**Transformation/transcription domain associated protein (TRRAP), Sus scrofa**

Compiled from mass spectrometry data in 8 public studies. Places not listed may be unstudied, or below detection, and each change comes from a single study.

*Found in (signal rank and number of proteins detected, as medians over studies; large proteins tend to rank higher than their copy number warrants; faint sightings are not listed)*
granulosa cells [no. 740 of 3700 (2 studies, 480 to 1000)]
kidney [no. 2100 of 3300 (1 study)]
lung [no. 3200 of 6100 (1 study)]
endometrium [no. 3300 of 5100 (1 study)]
pancreas [no. 3600 of 6000 (1 study)]
anterior pituitary cells [no. 4100 of 6400 (1 study)]
pancreatic ductal organoids [no. 5300 of 8300 (1 study)]